== Canis lupus Small nuclear ribonucleoprotein Sm D3 (SNRPD3) ==

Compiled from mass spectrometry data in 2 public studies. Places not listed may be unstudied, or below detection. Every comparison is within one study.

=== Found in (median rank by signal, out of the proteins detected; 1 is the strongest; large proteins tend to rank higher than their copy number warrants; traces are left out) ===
• mammary tumor — rank 860 of 2000 (1 study)

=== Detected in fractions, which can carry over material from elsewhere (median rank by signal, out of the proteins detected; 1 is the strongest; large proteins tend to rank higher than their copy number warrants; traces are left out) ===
• cecum, mucus — rank 680 of 2700 (1 study)
• proximal colon, mucus — rank 740 of 3200 (1 study)
• ileum, mucus — rank 770 of 3100 (1 study)
• jejunum, mucus — rank 810 of 3500 (1 study)
• distal colon, mucus — rank 860 of 3600 (1 study)
• duodenum, mucus — rank 880 of 3300 (1 study)